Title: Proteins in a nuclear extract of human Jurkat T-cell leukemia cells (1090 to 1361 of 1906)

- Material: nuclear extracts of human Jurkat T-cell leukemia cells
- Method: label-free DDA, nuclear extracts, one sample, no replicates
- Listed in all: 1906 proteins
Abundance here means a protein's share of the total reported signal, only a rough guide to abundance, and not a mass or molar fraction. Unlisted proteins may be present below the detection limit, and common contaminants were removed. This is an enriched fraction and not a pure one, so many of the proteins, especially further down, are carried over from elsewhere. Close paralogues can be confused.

gene_name	accession	protein	amount (ppm)
UBE2NL/UBE2N	Q5JXB2	Putative ubiquitin-conjugating enzyme E2 N-like	75
CALR	P27797	Calreticulin	74
MED14	O60244	Mediator of RNA polymerase II transcription subunit 14	74
PRCC	Q92733	Proline-rich protein PRCC	74
IGF2BP2	Q9Y6M1	Insulin-like growth factor 2 mRNA-binding protein 2	74
CFAP20	Q9Y6A4	Cilia- and flagella-associated protein 20	74
SPTBN2	O15020	Spectrin beta chain, non-erythrocytic 2	74
SEPHS1	P49903	Selenide, water dikinase 1	74
GPATCH4	Q5T3I0	G patch domain-containing protein 4	74
PGD	P52209	6-phosphogluconate dehydrogenase, decarboxylating	74
SSR1	P43307	Translocon-associated protein subunit alpha	73
METAP1	P53582	Methionine aminopeptidase 1	73
NUDC	Q9Y266	Nuclear migration protein nudC	73
POLR2E	P19388	DNA-directed RNA polymerases I, II, and III subunit RPABC1	73
TJP2	Q9UDY2	Tight junction protein 2	72
PSMC5	P62195	26S proteasome regulatory subunit 8	72
THOC7	Q6I9Y2	THO complex subunit 7	72
DRG1	Q9Y295	Developmentally-regulated GTP-binding protein 1	72
PIN4	Q9Y237	Peptidyl-prolyl cis-trans isomerase NIMA-interacting 4	72
CHCHD3	Q9NX63	MICOS complex subunit MIC19	72
PSMB2	P49721	Proteasome subunit beta type-2	71
YTHDC1	Q96MU7	YTH domain-containing protein 1	71
SRPRA	P08240	Signal recognition particle receptor subunit alpha	71
TWF1	Q12792	Twinfilin-1	71
CLIC1	O00299	Chloride intracellular channel protein 1	71
MRPS26	Q9BYN8	Small ribosomal subunit protein mS26	71
MRPL21	Q7Z2W9	Large ribosomal subunit protein bL21m	70
CDK12	Q9NYV4	Cyclin-dependent kinase 12	70
USP10	Q14694	Ubiquitin carboxyl-terminal hydrolase 10	70
HSPH1	Q92598	Heat shock protein 105 kDa	70
CKAP5	Q14008	Cytoskeleton-associated protein 5	70
HIGD1A	Q9Y241	HIG1 domain family member 1A, mitochondrial	70
RAB10	P61026	Ras-related protein Rab-10	70
NUFIP2	Q7Z417	FMR1-interacting protein NUFIP2	70
POLB	P06746	DNA polymerase beta	69
PRPF38A	Q8NAV1	Pre-mRNA-splicing factor 38A	69
NIP7	Q9Y221	60S ribosome subunit biogenesis protein NIP7 homolog	69
DDX54	Q8TDD1	ATP-dependent RNA helicase DDX54	69
MORF4L2	Q15014	Mortality factor 4-like protein 2	69
PWP1	Q13610	Periodic tryptophan protein 1 homolog	69
PSMB5	P28074	Proteasome subunit beta type-5	69
PRC1	O43663	Protein regulator of cytokinesis 1	69
PPP1R12A	O14974	Protein phosphatase 1 regulatory subunit 12A	69
SREK1	Q8WXA9	Splicing regulatory glutamine/lysine-rich protein 1	68
COIL	P38432	Coilin	68
ADNP	Q9H2P0	Activity-dependent neuroprotector homeobox protein	68
MRPL41	Q8IXM3	Large ribosomal subunit protein mL41	68
SNX27	Q96L92	Sorting nexin-27	68
ZC3H15	Q8WU90	Zinc finger CCCH domain-containing protein 15	68
TARS1	P26639	Threonine--tRNA ligase 1, cytoplasmic	68
ABCF2	Q9UG63	ATP-binding cassette sub-family F member 2	67
MAX	P61244	Protein max	67
MYL12A/MYL12B/MYL9	P19105	Myosin regulatory light chain 12A	67
ITGB1	P05556	Integrin beta-1	67
EIF2AK2	P19525	Interferon-induced, double-stranded RNA-activated protein kinase	67
XPO5	Q9HAV4	Exportin-5	67
EBNA1BP2	Q99848	Probable rRNA-processing protein EBP2	67
PSMC6	P62333	26S proteasome regulatory subunit 10B	67
TRMT112	Q9UI30	Multifunctional methyltransferase subunit TRM112-like protein	67
MRPL2	Q5T653	Large ribosomal subunit protein uL2m	67
MAP7D3	Q8IWC1	MAP7 domain-containing protein 3	67
NUSAP1	Q9BXS6	Nucleolar and spindle-associated protein 1	67
TPM3	P06753	Tropomyosin alpha-3 chain	66
MED1	Q15648	Mediator of RNA polymerase II transcription subunit 1	66
CHAF1B	Q13112	Chromatin assembly factor 1 subunit B	66
EMC1	Q8N766	ER membrane protein complex subunit 1	66
PCMT1	P22061	Protein-L-isoaspartate(D-aspartate) O-methyltransferase	66
HMGB3	O15347	High mobility group protein B3	66
PDLIM7	Q9NR12	PDZ and LIM domain protein 7	66
MAP1S	Q66K74	Microtubule-associated protein 1S	66
CSNK2B	P67870	Casein kinase II subunit beta	66
SMARCB1	Q12824	SWI/SNF-related matrix-associated actin-dependent regulator of chromatin subfamily B member 1	66
LSM3	P62310	U6 snRNA-associated Sm-like protein LSm3	66
CDK2	P24941	Cyclin-dependent kinase 2	66
PSMB6	P28072	Proteasome subunit beta type-6	66
CSNK1A1/CSNK1A1L	P48729	Casein kinase I isoform alpha	66
ZCCHC8	Q6NZY4	Zinc finger CCHC domain-containing protein 8	65
AIMP2	Q13155	Aminoacyl tRNA synthase complex-interacting multifunctional protein 2	65
WDR33	Q9C0J8	pre-mRNA 3' end processing protein WDR33	65
SERPINH1	P50454	Serpin H1	65
DNAJC11	Q9NVH1	DnaJ homolog subfamily C member 11	65
PPIL1	Q9Y3C6	Peptidyl-prolyl cis-trans isomerase-like 1	65
HDGF	P51858	Hepatoma-derived growth factor	65
LUZP1	Q86V48	Leucine zipper protein 1	65
DPYSL2	Q16555	Dihydropyrimidinase-related protein 2	65
ABCD3	P28288	ATP-binding cassette sub-family D member 3	65
DDX56	Q9NY93	Probable ATP-dependent RNA helicase DDX56	65
MRPL43	Q8N983	Large ribosomal subunit protein mL43	64
TMEM33	P57088	Transmembrane protein 33	64
DYNLL1/DYNLL2	P63167	Dynein light chain 1, cytoplasmic	64
GNAI3	P08754	Guanine nucleotide-binding protein G(i) subunit alpha-3	64
THOC3	Q96J01	THO complex subunit 3	64
EP400	Q96L91	E1A-binding protein p400	64
RBFOX2/RBFOX1	O43251	RNA binding protein fox-1 homolog 2	63
PSMC2	P35998	26S proteasome regulatory subunit 7	63
FXR2	P51116	RNA-binding protein FXR2	63
CAMK2G/CAMK2B/CAMK2A/…	Q13555	Calcium/calmodulin-dependent protein kinase type II subunit gamma	63
NXT1	Q9UKK6	NTF2-related export protein 1	63
GPKOW	Q92917	G-patch domain and KOW motifs-containing protein	63
KDM2A	Q9Y2K7	Lysine-specific demethylase 2A	62
MRFAP1	Q9Y605	MORF4 family-associated protein 1	62
ARPC5L	Q9BPX5	Actin-related protein 2/3 complex subunit 5-like protein	62
ANXA5	P08758	Annexin A5	62
RBBP5	Q15291	Retinoblastoma-binding protein 5	62
MRPL11	Q9Y3B7	Large ribosomal subunit protein uL11m	62
PTBP3	O95758	Polypyrimidine tract-binding protein 3	62
PTBP2	Q9UKA9	Polypyrimidine tract-binding protein 2	61
PSMA2	P25787	Proteasome subunit alpha type-2	61
MRPS5	P82675	Small ribosomal subunit protein uS5m	61
COPB2	P35606	Coatomer subunit beta'	61
ZMPSTE24	O75844	CAAX prenyl protease 1 homolog	61
RAB1A	P62820	Ras-related protein Rab-1A	61
TFCP2	Q12800	Alpha-globin transcription factor CP2	61
KRR1	Q13601	KRR1 small subunit processome component homolog	61
PSMA5	P28066	Proteasome subunit alpha type-5	61
MRPS11	P82912	Small ribosomal subunit protein uS11m	60
CETN2	P41208	Centrin-2	60
SNX3	O60493	Sorting nexin-3	60
NARS1	O43776	Asparagine--tRNA ligase, cytoplasmic	60
ZNF384	Q8TF68	Zinc finger protein 384	60
NME1	P15531	Nucleoside diphosphate kinase A	59
ANAPC5	Q9UJX4	Anaphase-promoting complex subunit 5	59
NUCKS1	Q9H1E3	Nuclear ubiquitous casein and cyclin-dependent kinase substrate 1	59
MRPS16	Q9Y3D3	Small ribosomal subunit protein bS16m	59
SUGP2	Q8IX01	SURP and G-patch domain-containing protein 2	59
POLE3	Q9NRF9	DNA polymerase epsilon subunit 3	59
ARHGDIA	P52565	Rho GDP-dissociation inhibitor 1	59
QKI	Q96PU8	KH domain-containing RNA-binding protein QKI	59
ATP6V0D1	P61421	V-type proton ATPase subunit d 1	59
MRPL16	Q9NX20	Large ribosomal subunit protein uL16m	58
ATP5MK	Q96IX5	ATP synthase F(0) complex subunit k, mitochondrial	58
SON	P18583	Protein SON	58
IRF2BP2	Q7Z5L9	Interferon regulatory factor 2-binding protein 2	58
MBD3	O95983	Methyl-CpG-binding domain protein 3	58
SP3	Q02447	Transcription factor Sp3	58
HEATR1	Q9H583	HEAT repeat-containing protein 1	58
MCAT	Q8IVS2	Malonyl-CoA-acyl carrier protein transacylase, mitochondrial	57
APTX	Q7Z2E3	Aprataxin	57
NMD3	Q96D46	60S ribosomal export protein NMD3	57
RCOR1	Q9UKL0	REST corepressor 1	57
CSRP2	Q16527	Cysteine and glycine-rich protein 2	57
COPB1	P53618	Coatomer subunit beta	56
ORC4	O43929	Origin recognition complex subunit 4	56
MLEC	Q14165	Malectin	56
MRPL40	Q9NQ50	Large ribosomal subunit protein mL40	56
FAM50A	Q14320	Protein FAM50A	55
YARS1	P54577	Tyrosine--tRNA ligase, cytoplasmic	55
RPP30	P78346	Ribonuclease P protein subunit p30	55
DNAJA3	Q96EY1	DnaJ homolog subfamily A member 3, mitochondrial	55
UBE2M	P61081	NEDD8-conjugating enzyme Ubc12	55
ADD3	Q9UEY8	Gamma-adducin	55
CD2AP	Q9Y5K6	CD2-associated protein	55
CENPV	Q7Z7K6	Centromere protein V	55
NELFA	Q9H3P2	Negative elongation factor A	55
AFF4	Q9UHB7	AF4/FMR2 family member 4	55
MRPL14	Q6P1L8	Large ribosomal subunit protein uL14m	55
FRG1	Q14331	Protein FRG1	55
ANP32B	Q92688	Acidic leucine-rich nuclear phosphoprotein 32 family member B	55
MICOS13	Q5XKP0	MICOS complex subunit MIC13	54
MED23	Q9ULK4	Mediator of RNA polymerase II transcription subunit 23	54
APOO	Q9BUR5	MICOS complex subunit MIC26	54
NDUFB11	Q9NX14	NADH dehydrogenase [ubiquinone] 1 beta subcomplex subunit 11, mitochondrial	54
UFL1	O94874	E3 UFM1-protein ligase 1	54
CLPB	Q9H078	Mitochondrial disaggregase	54
NOL6	Q9H6R4	Nucleolar protein 6	54
PPIG	Q13427	Peptidyl-prolyl cis-trans isomerase G	54
CHRAC1	Q9NRG0	Chromatin accessibility complex protein 1	54
MRPL1	Q9BYD6	Large ribosomal subunit protein uL1m	54
PSMB4	P28070	Proteasome subunit beta type-4	53
RNF20	Q5VTR2	E3 ubiquitin-protein ligase BRE1A	53
MSH6	P52701	DNA mismatch repair protein Msh6	53
RRP12	Q5JTH9	RRP12-like protein	53
AGPS	O00116	Alkyldihydroxyacetonephosphate synthase, peroxisomal	53
RCL1	Q9Y2P8	RNA 3'-terminal phosphate cyclase-like protein	53
LIMA1	Q9UHB6	LIM domain and actin-binding protein 1	53
SLC4A1AP	Q9BWU0	Kanadaptin	52
NDUFS7	O75251	NADH dehydrogenase [ubiquinone] iron-sulfur protein 7, mitochondrial	52
AGK	Q53H12	Acylglycerol kinase, mitochondrial	52
MTPAP	Q9NVV4	Poly(A) RNA polymerase, mitochondrial	52
EPB41	P11171	Protein 4.1	52
NAP1L4	Q99733	Nucleosome assembly protein 1-like 4	52
PRKCA	P17252	Protein kinase C alpha type	51
NHERF1	O14745	Na(+)/H(+) exchange regulatory cofactor NHE-RF1	51
IPO7	O95373	Importin-7	51
ACTN1	P12814	Alpha-actinin-1	51
DCTN2	Q13561	Dynactin subunit 2	50
KRAS/HRAS/NRAS	P01116	GTPase KRas	50
PSMD6	Q15008	26S proteasome non-ATPase regulatory subunit 6	50
ANXA4	P09525	Annexin A4	50
DHX8	Q14562	ATP-dependent RNA helicase DHX8	49
MRPL53	Q96EL3	Large ribosomal subunit protein mL53	49
KGD4	P82909	Alpha-ketoglutarate dehydrogenase component 4	49
UBE2D2	P62837	Ubiquitin-conjugating enzyme E2 D2	49
PSMD3	O43242	26S proteasome non-ATPase regulatory subunit 3	49
GART	P22102	Trifunctional purine biosynthetic protein adenosine-3	49
UTP4	Q969X6	U3 small nucleolar RNA-associated protein 4 homolog	49
POR	P16435	NADPH--cytochrome P450 reductase	49
CHAMP1	Q96JM3	Chromosome alignment-maintaining phosphoprotein 1	49
CLTA	P09496	Clathrin light chain A	48
NDUFB10	O96000	NADH dehydrogenase [ubiquinone] 1 beta subcomplex subunit 10	48
PNPT1	Q8TCS8	Polyribonucleotide nucleotidyltransferase 1, mitochondrial	48
C2orf49	Q9BVC5	Ashwin	48
SYF2	O95926	Pre-mRNA-splicing factor SYF2	48
MPG	P29372	DNA-3-methyladenine glycosylase	48
DHX36	Q9H2U1	ATP-dependent DNA/RNA helicase DHX36	48
TIMM17B	O60830	Mitochondrial import inner membrane translocase subunit Tim17-B	48
MRPL20	Q9BYC9	Large ribosomal subunit protein bL20m	48
STK26/STK25/STK24	Q9P289	Serine/threonine-protein kinase 26	47
UQCRQ	O14949	Cytochrome b-c1 complex subunit 8	47
WDR12	Q9GZL7	Ribosome biogenesis protein WDR12	47
BUD31	P41223	Protein BUD31 homolog	47
DCUN1D5	Q9BTE7	DCN1-like protein 5	47
YTHDF1	Q9BYJ9	YTH domain-containing family protein 1	47
SLU7	O95391	Pre-mRNA-splicing factor SLU7	46
DCTN1	Q14203	Dynactin subunit 1	46
CSNK1D/CSNK1E	P48730	Casein kinase I isoform delta	46
PPP2R2A	P63151	Serine/threonine-protein phosphatase 2A 55 kDa regulatory subunit B alpha isoform	46
ZNF593	O00488	Zinc finger protein 593	45
ABT1	Q9ULW3	Activator of basal transcription 1	45
METAP2	P50579	Methionine aminopeptidase 2	45
CNOT1	A5YKK6	CCR4-NOT transcription complex subunit 1	45
MRPS17	Q9Y2R5	Small ribosomal subunit protein uS17m	45
CCNK	O75909	Cyclin-K	45
KIF20B	Q96Q89	Kinesin-like protein KIF20B	45
DNAJC7	Q99615	DnaJ homolog subfamily C member 7	45
DNAJA2	O60884	DnaJ homolog subfamily A member 2	45
MRPL55	Q7Z7F7	Large ribosomal subunit protein mL55	44
UTP20	O75691	Small subunit processome component 20 homolog	44
NTHL1	P78549	Endonuclease III-like protein 1	44
RAD23B	P54727	UV excision repair protein RAD23 homolog B	44
NASP	P49321	Nuclear autoantigenic sperm protein	44
NDUFA10	O95299	NADH dehydrogenase [ubiquinone] 1 alpha subcomplex subunit 10, mitochondrial	44
MRPS18A	Q9NVS2	Large ribosomal subunit protein mL66	44
ARPC5	O15511	Actin-related protein 2/3 complex subunit 5	44
CWC27	Q6UX04	Spliceosome-associated protein CWC27 homolog	44
TMED2	Q15363	Transmembrane emp24 domain-containing protein 2	44
MEAF6	Q9HAF1	Chromatin modification-related protein MEAF6	44
VAMP3	Q15836	Vesicle-associated membrane protein 3	43
ANXA7	P20073	Annexin A7	43
CAPZA2	P47755	F-actin-capping protein subunit alpha-2	43
CPVL	Q9H3G5	Probable serine carboxypeptidase CPVL	43
INTS1	Q8N201	Integrator complex subunit 1	43
INTS4	Q96HW7	Integrator complex subunit 4	43
LSM4	Q9Y4Z0	U6 snRNA-associated Sm-like protein LSm4	43
SRBD1	Q8N5C6	S1 RNA-binding domain-containing protein 1	43
TCF3	P15923	Transcription factor E2-alpha	43
DSTN	P60981	Destrin	42
MTX2	O75431	Metaxin-2	42
NOMO3/NOMO1/NOMO2	P69849	BOS complex subunit NOMO3	42
SEC61B	P60468	Protein transport protein Sec61 subunit beta	42
M6PR	P20645	Cation-dependent mannose-6-phosphate receptor	42
PDCD2L	Q9BRP1	Programmed cell death protein 2-like	42
RBM28	Q9NW13	RNA-binding protein 28	42
SUGT1	Q9Y2Z0	Protein SGT1 homolog	42
ACTR1B	P42025	Beta-centractin	42
BCL7A	Q4VC05	B-cell CLL/lymphoma 7 protein family member A	41
PELO	Q9BRX2	Protein pelota homolog	41
ATIC	P31939	Bifunctional purine biosynthesis protein ATIC	41
HNRNPLL	Q8WVV9	Heterogeneous nuclear ribonucleoprotein L-like	41
PRMT1	Q99873	Protein arginine N-methyltransferase 1	41
POLR1B	Q9H9Y6	DNA-directed RNA polymerase I subunit RPA2	41
C11orf98	E9PRG8	Uncharacterized protein C11orf98	41
RBPJ	Q06330	Recombining binding protein suppressor of hairless	41
LSM5	Q9Y4Y9	U6 snRNA-associated Sm-like protein LSm5	41
BTF3L4	Q96K17	Transcription factor BTF3 homolog 4	41
REXO4	Q9GZR2	RNA exonuclease 4	40
NELFB	Q8WX92	Negative elongation factor B	40
FLOT2	Q14254	Flotillin-2	40
CDV3	Q9UKY7	Protein CDV3 homolog	40
CTNNB1	P35222	Catenin beta-1	40
PLK1	P53350	Serine/threonine-protein kinase PLK1	40
MRPS33	Q9Y291	Small ribosomal subunit protein mS33	40